== Sulfur carrier protein TusA (tusA) in Pseudomonas aeruginosa [Q9I3F3] ==

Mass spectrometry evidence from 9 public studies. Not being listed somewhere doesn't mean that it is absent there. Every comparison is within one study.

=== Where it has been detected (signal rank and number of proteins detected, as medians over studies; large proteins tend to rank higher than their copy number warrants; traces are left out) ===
* cultured cells — no. 1700 of 3500 (6 studies, 1300 to 2800)

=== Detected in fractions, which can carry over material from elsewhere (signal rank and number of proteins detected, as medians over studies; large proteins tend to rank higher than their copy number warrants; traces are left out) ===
* cultured cells, soluble fraction — no. 490 of 2200 (1 study)

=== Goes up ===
* Pseudomonas aeruginosa PA14 liquid cultures | 6 h vs 1 h of growth | 2.8× (n=4)
* Pseudomonas aeruginosa PAO1 cells | 10 µM D3 vs DMSO | 1.7× (n=4)

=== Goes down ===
* Pseudomonas aeruginosa clinical isolate LESB58 grown in cation-adjusted Mueller-Hinton broth | piperacillin (4 h) vs untreated 4 h control | 1.9× (n=4)
* Pseudomonas aeruginosa UCBPP-PA14 cells in MOPS minimal medium | 24 h carbon starvation (after nitrogen starvation) vs 48 h nitrogen starvation | 1.6× (n=4)

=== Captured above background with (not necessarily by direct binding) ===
* probe-labelled, biotin-enriched proteins from Pseudomonas aeruginosa PAO1 cells | heme probe IW02 vs DMSO | 9.5× (n=4)
* probe-labelled, biotin-enriched proteins from Pseudomonas aeruginosa PAO1 cells | heme probe IW28 vs DMSO | 12× (n=4)